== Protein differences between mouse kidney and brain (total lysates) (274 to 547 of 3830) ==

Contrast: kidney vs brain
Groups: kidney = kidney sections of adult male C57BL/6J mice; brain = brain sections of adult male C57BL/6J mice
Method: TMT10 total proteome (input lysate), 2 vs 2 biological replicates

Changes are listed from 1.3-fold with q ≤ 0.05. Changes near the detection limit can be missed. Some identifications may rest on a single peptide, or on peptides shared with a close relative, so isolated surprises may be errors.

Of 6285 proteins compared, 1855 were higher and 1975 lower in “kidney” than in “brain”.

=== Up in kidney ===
Cat (Catalase) [P24270]: 8x; Inmt (Indolethylamine N-methyltransferase) [P40936]: 8x; Vamp8 (Vesicle-associated membrane protein 8) [A0A0R4J0R1]: 7.9x; Cldn2 (Claudin-2) [O88552]: 7.9x; Tm4sf1 (Transmembrane 4 L6 family member 1) [A0A0G2JGU1]: 7.9x; Nox4 (NADPH oxidase 4) [Q9JHI8]: 7.9x; Aass (Alpha-aminoadipic semialdehyde synthase, mitochondrial) [Q3UEQ9]: 7.9x; Slc22a8 (Organic anion transporter 3) [O88909]: 7.8x; Glb1l2 (Beta-galactosidase) [A0A0R4J0L1]: 7.8x; Col6a1 (Collagen alpha-1(VI) chain) [Q04857]: 7.7x; Pter (N-acetyltaurine hydrolase) [Q60866]: 7.7x; Mpv17l (Mpv17-like protein) [Q99MS3]: 7.6x; Acsm1 (Acyl-coenzyme A synthetase ACSM1, mitochondrial) [Q91VA0]: 7.6x; Pck1 (Phosphoenolpyruvate carboxykinase, cytosolic [GTP]) [Q9Z2V4]: 7.6x; Cldn19 (Claudin-19) [Q9ET38]: 7.5x; Slc22a12 (Solute carrier family 22 (Organic anion/cation transporter), member 12, isoform CRA_b) [A0A0R4J1I9]: 7.5x; Tpk1 (Thiamine pyrophosphokinase 1) [Q9R0M5]: 7.5x; Plscr2 (Phospholipid scramblase 2) [Q9DCW2]: 7.4x; Cyp2j11 (Protein Cyp2j11) [Q3UNV2]: 7.4x; Enpep (Glutamyl aminopeptidase) [P16406]: 7.4x; Gipc2 (PDZ domain-containing protein GIPC2) [Q9Z2H7]: 7.3x; Cryzl2 (Quinone oxidoreductase-like protein 2) [Q3UNZ8]: 7.3x; Slc6a20a (Transporter) [E9Q0H0]: 7.2x; Fbp1 (Fructose-1,6-bisphosphatase 1) [Q9QXD6]: 7.2x.
Rab17 (Ras-related protein Rab-17) [D3YVQ6]: 7.2x; Podxl (Podocalyxin) [Q791G4]: 7.1x; Cdhr5 (Cadherin-related family member 5) [A0PJK7]: 7.1x; Rida (2-iminobutanoate/2-iminopropanoate deaminase) [P52760]: 7.1x; Col6a2 (Collagen alpha-2(VI) chain) [Q02788]: 7x; Treh (Trehalase) [Q9JLT2]: 7x; Col1a1 (Collagen alpha-1(I) chain) [P11087]: 7x; Akr1a1 (Alcohol dehydrogenase) [Q540D7]: 7x; Pecr (Peroxisomal trans-2-enoyl-CoA reductase) [Q3UXD9]: 7x; Slc22a2 (Solute carrier family 22 member 2) [O70577]: 7x; Suclg2 (Succinate--CoA ligase [GDP-forming] subunit beta, mitochondrial) [Q9Z2I8]: 7x; Nat8 (N-acetyltransferase 8) [Q9JIY7]: 6.9x; Dhfr (Dihydrofolate reductase) [P00375]: 6.9x; Col6a3 (Protein Col6a3) [E9PWQ3]: 6.9x; Lrpap1 (Alpha-2-macroglobulin receptor-associated protein) [P55302]: 6.9x; Elovl1 (Elongation of very long chain fatty acids protein) [Q4V9V3]: 6.8x; Slc25a17 (Peroxisomal membrane protein PMP34) [O70579]: 6.8x; Lamb1 (Laminin subunit beta-1) [E9QN70]: 6.8x; Susd2 (Sushi domain-containing protein 2) [Q9DBX3]: 6.7x; Mmrn2 (Multimerin-2) [A6H6E2]: 6.7x; Abcd3 (ATP-binding cassette sub-family D member 3) [P55096]: 6.7x; Gsta2 (Glutathione S-transferase A2) [P10648]: 6.7x; Acad11 (Acyl-CoA dehydrogenase family member 11) [A0A0R4J0I6]: 6.7x; Vill (Villin-like protein) [G5E8C6]: 6.6x.
Fbp2 (Fructose-1,6-bisphosphatase isozyme 2) [P70695]: 6.6x; Cryz (Quinone oxidoreductase) [P47199]: 6.6x; Fbn1 (Fibrillin-1) [Q61554]: 6.6x; Rdh10 (Retinol dehydrogenase 10) [Q8VCH7]: 6.6x; Mia2 (Melanoma inhibitory activity protein 2) [Q91ZV0]: 6.6x; Slc22a28 (Predicted gene, EG434674) [B2RT89]: 6.5x; Tmigd1 (Transmembrane and immunoglobulin domain-containing protein 1) [Q9D7L8]: 6.5x; Acnat1 (Acyl-coenzyme A amino acid N-acyltransferase 1) [A2AKK5]: 6.5x; Ugt3a1 (UDP-glucuronosyltransferase 3A1) [Q3UP75]: 6.5x; Gas8 (Growth arrest specific 8) [Q49MD7]: 6.4x; Dab2 (Disabled homolog 2) [A0A0R4J104]: 6.4x; Agps (Alkyldihydroxyacetonephosphate synthase, peroxisomal) [A2AL50]: 6.4x; Atp6v1b1 (V-type proton ATPase subunit B, kidney isoform) [Q91YH6]: 6.4x; Ren1 (Renin-1) [P06281]: 6.3x; Ush1c (Harmonin) [A0A0R4J0Z8]: 6.3x; Sfxn2 (Sideroflexin) [Q3UC14]: 6.3x; Pyroxd2 (Pyridine nucleotide-disulfide oxidoreductase domain-containing protein 2) [Q3U4I7]: 6.3x; Col18a1 (Collagen alpha-1(XVIII) chain) [E9QPX1]: 6.3x; Tagln2 (Transgelin-2) [Q9WVA4]: 6.3x; Hao2 (2-Hydroxyacid oxidase 2) [Q9NYQ2]: 6.2x; Gprc5c (G protein-coupled receptor, family C, group 5, member C) [I7HPW4]: 6.2x; Adhfe1 (Hydroxyacid-oxoacid transhydrogenase, mitochondrial) [A0A087WRE7]: 6.2x; Clcnkb (Chloride channel protein ClC-Kb) [Q9WUB6]: 6.2x; Acot4 (Acyl-CoA thioesterase 4) [Q14DI6]: 6.2x.
Atp6v1c2 (V-type proton ATPase subunit C 2) [Q99L60]: 6.1x; Alpl (Alkaline phosphatase, tissue-nonspecific isozyme) [P09242]: 6.1x; Miox (Inositol oxygenase) [F7CHR4]: 6.1x; Acot12 (Acyl-CoA thioesterase 12) [A2RSC2]: 6.1x; Wbscr27 (Protein Wbscr27) [A0A0J9YUG5]: 6.1x; Cgnl1 (Cingulin-like protein 1) [Q6AW69]: 6.1x; Bsnd (Barttin) [Q8VIM4]: 6.1x; Msra (Mitochondrial peptide methionine sulfoxide reductase) [Q9D6Y7]: 6.1x; Mylk (Myosin light chain kinase, smooth muscle) [B1B1A8]: 6x; Dcxr (L-xylulose reductase) [Q91X52]: 6x; Mgam (Protein Mgam) [A0A0J9YVE6]: 6x; Car12 (Carbonic anhydrase 12) [A0A0R4J0W4]: 6x; Gm2a (GM2 ganglioside activator protein) [Q5F1Z8]: 5.9x; Abcg2 (ATP-binding cassette sub-family G member 2) [A0A0R4J0B6]: 5.9x; Anxa2 (Annexin A2) [P07356]: 5.9x; Aldh4a1 (Delta-1-pyrroline-5-carboxylate dehydrogenase, mitochondrial) [Q8CHT0]: 5.9x; Fmo1 (Flavin-containing monooxygenase 1) [P50285]: 5.9x; Cyp2c50 (Cytochrome P450 2C50) [Q91X77]: 5.9x; Kl (Klotho) [O35082]: 5.9x; Samd9l (Sterile alpha motif domain-containing protein 9-like) [E9PX59]: 5.9x; Aqp1 (Aquaporin-1) [Q02013]: 5.9x; Selenbp1 (Methanethiol oxidase) [P17563]: 5.8x; Fau (Ubiquitin-like FUBI-ribosomal protein eS30 fusion protein) [P62862]: 5.8x; Cdhr2 (Cadherin-related family member 2) [E9Q7P9]: 5.8x.
Ces2b (Carboxylic ester hydrolase) [Q6PDB7]: 5.8x; Nat8f3 (N-acetyltransferase family 8 member 3) [Q9JIY8]: 5.8x; Sqor (Sulfide:quinone oxidoreductase, mitochondrial) [Q9R112]: 5.8x; Acsm5 (Acyl-coenzyme A synthetase ACSM5, mitochondrial) [Q8BGA8]: 5.7x; Myo1c (Unconventional myosin-Ic) [Q9WTI7]: 5.7x; Tkfc (Triokinase/FMN cyclase) [Q8VC30]: 5.7x; Dnase1 (Deoxyribonuclease-1) [D3YXC7]: 5.7x; Bgn (Biglycan) [P28653]: 5.6x; Plvap (Plasmalemma vesicle associated protein) [G3X924]: 5.6x; Usp2 (Ubiquitin carboxyl-terminal hydrolase 2) [O88623]: 5.6x; Col14a1 (Collagen alpha-1(XIV) chain) [B7ZNH7]: 5.6x; Slc16a7 (Monocarboxylate transporter 2) [O70451]: 5.5x; Slc43a2 (Large neutral amino acids transporter small subunit 4) [Q8CGA3]: 5.5x; Csad (Cysteine sulfinic acid decarboxylase) [Q9DBE0]: 5.5x; Ctsc (Dipeptidyl peptidase 1) [P97821]: 5.5x; Acot8 (Acyl-coenzyme A thioesterase 8) [P58137]: 5.5x; Slc5a2 (Sodium/glucose cotransporter 2) [Q923I7]: 5.4x; Fmo4 (Dimethylaniline monooxygenase [N-oxide-forming] 4) [Q8VHG0]: 5.4x; Col4a5 (Protein Col4a5) [F7CK55]: 5.4x; Abcc2 (ATP-binding cassette sub-family C member 2) [Q8VI47]: 5.4x; Abhd14b (Protein ABHD14B) [A0A087WPF8]: 5.4x; Gstt3 (Glutathione S-transferase theta-3) [Q99L20]: 5.4x; Chpt1 (Cholinephosphotransferase 1) [D3YU39]: 5.4x; Cpt1a (Carnitine O-palmitoyltransferase 1, liver isoform) [P97742]: 5.4x.
Col1a2 (Collagen alpha-2(I) chain) [Q01149]: 5.4x; Cwh43 (PGAP2-interacting protein) [Q91YL7]: 5.4x; Clic1 (Chloride intracellular channel protein) [Q542F1]: 5.4x; Ugdh (UDP-glucose 6-dehydrogenase) [O70475]: 5.3x; Hspg2 (Basement membrane-specific heparan sulfate proteoglycan core protein) [B1B0C7]: 5.3x; Slc16a12 (Monocarboxylate transporter 12) [Q8BGC3]: 5.3x; Dock8 (Dedicator of cytokinesis protein 8) [Q8C147]: 5.3x; Epb41l5 (Band 4.1-like protein 5) [Q8BGS1]: 5.2x; Entpd5 (Ectonucleoside triphosphate diphosphohydrolase 5) [Q3TQC7]: 5.2x; Icam1 (Intercellular adhesion molecule 1) [P13597]: 5.2x; Mettl7a1 (MCG20149, isoform CRA_a) [Q8C6B0]: 5.2x; Cldn8 (Claudin) [Q3UZK2]: 5.2x; Gss (Glutathione synthetase) [P51855]: 5.2x; Rgs12 (Regulator of G-protein-signaling 12) [D3Z0G5]: 5.1x; Ace (Angiotensin-converting enzyme) [P09470]: 5.1x; Lypla1 (Acyl-protein thioesterase 1) [D3YUG4]: 5.1x; Dpp4 (Dipeptidyl peptidase 4) [P28843]: 5.1x.

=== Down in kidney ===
Map1b (Microtubule-associated protein 1B) [P14873]: 10x; Dlg4 (Disks large homolog 4) [Q62108]: 10x; Snap91 (Clathrin coat assembly protein AP180) [Q61548]: 10x; Aqp4 (Aquaporin 4, isoform CRA_a) [A0A0R4J0Z3]: 10x; Slc1a6 (Excitatory amino acid transporter 4) [B2RQX4]: 10x; Jph4 (Junctophilin-4) [Q80WT0]: 10x; Gdap1 (Ganglioside-induced differentiation-associated protein 1) [O88741]: 10x; Gprin1 (G protein-regulated inducer of neurite outgrowth 1) [Q3UNH4]: 9.9x; Oxr1 (Oxidation resistance protein 1) [E9Q0A7]: 9.8x; Slc1a3 (Excitatory amino acid transporter 1) [P56564]: 9.8x; Ca8 (Carbonic anhydrase-related protein) [P28651]: 9.7x; Dlgap1 (Disks large-associated protein 1) [Q9D415]: 9.7x; Synj1 (Synaptojanin-1) [E9Q7S0]: 9.7x; Igsf8 (Immunoglobulin superfamily member 8) [A0A0R4J117]: 9.6x; Crym (Ketimine reductase mu-crystallin) [O54983]: 9.6x; Septin3 (Neuronal-specific septin-3) [Q9Z1S5]: 9.6x; Adam11 (A disintegrin and metallopeptidase domain 11, isoform CRA_a) [Q7TQG7]: 9.5x; Sh3gl2 (Endophilin-A1) [A2ALV3]: 9.5x; Elavl4 (ELAV-like protein 4) [Q61701]: 9.5x; Rab39b (RAB39B, member RAS oncogene family) [Q0PD14]: 9.5x; Myo5a (Unconventional myosin-Va) [D3YZ62]: 9.5x; Dpysl5 (Dihydropyrimidinase-related protein 5) [Q9EQF6]: 9.4x; Ccdc136 (Coiled-coil domain-containing protein 136) [A0A0N4SW14]: 9.4x.
6430548M08Rik (Protein 6430548M08Rik) [Q3TA40]: 9.3x; Ctnna2 (Catenin alpha-2) [Q61301]: 9.3x; Adgrl1 (Adhesion G protein-coupled receptor L1) [H7BX15]: 9.2x; Jakmip3 (Janus kinase and microtubule-interacting protein 3) [Q5DTN8]: 9.2x; Tmem179 (Transmembrane protein 179) [Q8BHH9]: 9.2x; Rap2a (Ras-related protein Rap-2a) [Q80ZJ1]: 9.2x; Tagln3 (Transgelin-3) [Q9R1Q8]: 9.2x; Gabrg2 (Gamma-aminobutyric acid receptor subunit gamma-2) [P22723]: 9.2x; Cadm2 (Cell adhesion molecule 2) [G3UZM4]: 9.1x; Ap3b2 (AP-3 complex subunit beta-2) [Q9JME5]: 9x; Kcnab2 (Voltage-gated potassium channel subunit beta-2) [E0CXZ9]: 9x; Slc24a2 (Sodium/potassium/calcium exchanger 2) [Q8BUN9]: 9x; Tuba8 (Tubulin alpha-8 chain) [Q9JJZ2]: 9x; Evi2a (Protein EVI2A) [P20934]: 8.9x; Pakap (PALM2-AKAP2 fusion protein) [O54931]: 8.9x; 2010300C02Rik (Protein 2010300C02Rik) [E9Q3M9]: 8.9x; Hepacam (Hepatocyte cell adhesion molecule) [B2RSY3]: 8.8x; Dlg2 (Disks large homolog 2) [D3YUZ8]: 8.8x; Pcsk2 (Neuroendocrine convertase 2) [P21661]: 8.8x; Icam5 (Intercellular adhesion molecule 5) [Q60625]: 8.8x; Clstn3 (Calsyntenin-3) [D3Z601]: 8.7x; Syn2 (Synapsin-2) [Q64332]: 8.7x; Dpysl2 (Dihydropyrimidinase-related protein 2) [O08553]: 8.7x.
Reep1 (Receptor expression-enhancing protein 1) [Q8BGH4]: 8.7x; Ggt7 (Glutathione hydrolase 7) [Q99JP7]: 8.7x; Sv2b (Synaptic vesicle glycoprotein 2B) [Q8BG39]: 8.7x; Epha4 (Ephrin type-A receptor 4) [Q03137]: 8.7x; Rundc3b (Gene model 440, (NCBI)) [D3YUQ5]: 8.7x; Sirpa (Signal-regulatory protein alpha) [Q6P6I8]: 8.7x; Impact (Protein IMPACT) [O55091]: 8.6x; Ank2 (Ankyrin-2) [Q8C8R3]: 8.6x; Gabrb1 (Gamma-aminobutyric acid receptor subunit beta-1) [P50571]: 8.6x; Anln (Anillin) [Q8K298]: 8.6x; Cnrip1 (CB1 cannabinoid receptor-interacting protein 1) [F7C0H6]: 8.6x; Septin6 (Septin-6) [Q9R1T4]: 8.6x; Cbarp (Voltage-dependent calcium channel beta subunit-associated regulatory protein) [E9PW07]: 8.5x; Brsk2 (Serine/threonine-protein kinase BRSK2) [G3UWV4]: 8.5x; Lgi1 (Leucine-rich glioma-inactivated protein 1) [A0A0G2JGE8]: 8.5x; Kcnc1 (Voltage-gated potassium channel KCNC1) [P15388]: 8.5x; Thy1 (Thy-1 membrane glycoprotein) [P01831]: 8.5x; Ntrk2 (BDNF/NT-3 growth factors receptor) [P15209]: 8.5x; Prr36 (Protein Prr36) [E9PV26]: 8.5x; Cspg5 (Chondroitin sulfate proteoglycan 5) [Q71M36]: 8.5x; Erc2 (ERC protein 2) [Q6PH08]: 8.5x; Kcna6 (Potassium voltage-gated channel subfamily A member 6) [Q61923]: 8.4x; Prepl (Prolyl endopeptidase-like) [Q8C167]: 8.4x.
Ugt1a6b (UDP-glucuronosyltransferase) [K9J7B2]: 8.4x; Gnb5 (Guanine nucleotide-binding protein subunit beta-5) [P62881]: 8.4x; Pak3 (Serine/threonine-protein kinase PAK 3) [Q61036]: 8.4x; Cadps (Calcium-dependent secretion activator 1) [Q80TJ1]: 8.4x; Add2 (Beta-adducin) [Q9QYB8]: 8.4x; Ncam2 (Neural cell adhesion molecule 2) [O35136]: 8.3x; Grm5 (Metabotropic glutamate receptor 5) [B2BH30]: 8.3x; Atp6v0a1 (V-type proton ATPase subunit a) [K3W4T3]: 8.3x; Brsk1 (Serine/threonine-protein kinase BRSK1) [D3Z5P0]: 8.3x; Grm3 (Metabotropic glutamate receptor 3) [Q9QYS2]: 8.3x; Nmd3 (60S ribosomal export protein NMD3) [Q99L48]: 8.3x; Ncam1 (Neural cell adhesion molecule 1) [A0A0A6YY91]: 8.3x; Scn1a (Sodium channel protein type 1 subunit alpha) [A2APX8]: 8.2x; Trim9 (E3 ubiquitin-protein ligase TRIM9) [E9QLH4]: 8.2x; Gfap (Glial fibrillary acidic protein) [P03995]: 8.2x; Gabbr1 (Gamma-aminobutyric acid type B receptor subunit 1) [Q9WV18]: 8.2x; Sept8 (Septin-8) [B1AQZ0]: 8.2x; Kctd4 (BTB/POZ domain-containing protein KCTD4) [Q9D7X1]: 8.2x; Dnajc6 (Auxilin) [Q80TZ3]: 8.2x; Camkv (CaM kinase-like vesicle-associated protein) [Q3UHL1]: 8.2x; Gjc3 (Gap junction gamma-3 protein) [Q921C1]: 8.1x; Fam171a2 (Protein FAM171A2) [A2A699]: 8.1x; Arhgef9 (Rho guanine nucleotide exchange factor 9) [A0A0G2JE35]: 8.1x.
Srcin1 (SRC kinase-signaling inhibitor 1) [B1AQX9]: 8x; Rab15 (Ras-related protein Rab-15) [D3YTZ8]: 8x; Stmn1 (Stathmin) [D3Z1Z8]: 8x; Nsf (Vesicle-fusing ATPase) [P46460]: 8x; Hcn2 (Potassium/sodium hyperpolarization-activated cyclic nucleotide-gated channel 2) [O88703]: 8x; Scai (Protein SCAI) [Q8C8N2]: 8x; Snap25 (Synaptosomal-associated protein 25) [P60879]: 8x; Scn2b (Sodium channel beta2 subunit) [Q1MXF8]: 8x; Tspan2 (Tetraspanin-2) [A0A0G2JDX4]: 7.9x; Dgke (Diacylglycerol kinase epsilon) [Q9R1C6]: 7.9x; Nptx1 (Neuronal pentraxin 1) [A2ACL9]: 7.9x; Cnr1 (Cannabinoid receptor 1) [P47746]: 7.9x; Rims1 (Regulating synaptic membrane exocytosis protein 1) [F6VBR4]: 7.9x; Plcxd3 (Phosphatidylinositol-specific phospholipase C, X domain containing 3) [G3X9A7]: 7.9x; Fam169a (Soluble lamin-associated protein of 75 kDa) [Q5XG69]: 7.8x; Slc32a1 (Vesicular inhibitory amino acid transporter) [O35633]: 7.8x; Mog (Myelin-oligodendrocyte glycoprotein) [Q3UY21]: 7.8x; Pcdh9 (Protein Pcdh9) [A0A0A6YWM0]: 7.8x; Ncs1 (Neuronal calcium sensor 1) [Q8BNY6]: 7.7x; Cyrib (CYFIP-related Rac1 interactor B) [Q921M7]: 7.7x; Gnaz (Guanine nucleotide-binding protein G(z) subunit alpha) [O70443]: 7.7x; Slc38a1 (Sodium-coupled neutral amino acid symporter 1) [Q8K2P7]: 7.7x; Padi2 (Protein-arginine deiminase type-2) [Q08642]: 7.7x.
Ccdc177 (Coiled-coil domain-containing protein 177) [Q3UHB8]: 7.6x; Tppp3 (Tubulin polymerization-promoting protein family member 3) [Q9CRB6]: 7.6x; Nfasc (Neurofascin) [A0A087WR56]: 7.6x; Pfn2 (Profilin-2) [Q9JJV2]: 7.6x; Apba1 (Amyloid-beta A4 precursor protein-binding family A member 1) [B2RUJ5]: 7.6x; Spock2 (Testican-2) [F6SLR4]: 7.6x; Pcdh10 (Protein Pcdh10) [E9PX28]: 7.5x; Gad1 (Glutamate decarboxylase 1) [P48318]: 7.5x; F3 (Tissue factor) [A0A0R4J088]: 7.5x; Pclo (Protein piccolo) [Q9QYX7]: 7.5x; Necab1 (N-terminal EF-hand calcium-binding protein 1) [Q8BG18]: 7.5x; Akt3 (RAC-gamma serine/threonine-protein kinase) [Q9WUA6]: 7.5x; Grm1 (Metabotropic glutamate receptor 1) [P97772]: 7.4x; Sipa1l2 (Signal-induced proliferation-associated 1-like protein 2) [Q80TE4]: 7.4x; Grid2 (Glutamate receptor ionotropic, delta-2) [Q61625]: 7.4x; Slc25a18 (Mitochondrial glutamate carrier 2) [Q9DB41]: 7.4x; Slc8a2 (Sodium/calcium exchanger 2) [Q8K596]: 7.4x; Gda (Guanine deaminase) [Q548F2]: 7.4x; Brinp1 (BMP/retinoic acid-inducible neural-specific protein 1) [Q920P3]: 7.3x; Phyhip (Phytanoyl-CoA hydroxylase-interacting protein) [B9EIC7]: 7.3x; Phyhipl (Phytanoyl-CoA hydroxylase-interacting protein-like) [Q8BGT8]: 7.3x; Lrrc7 (Leucine-rich repeat-containing protein 7) [A0A0G2JDT9]: 7.3x.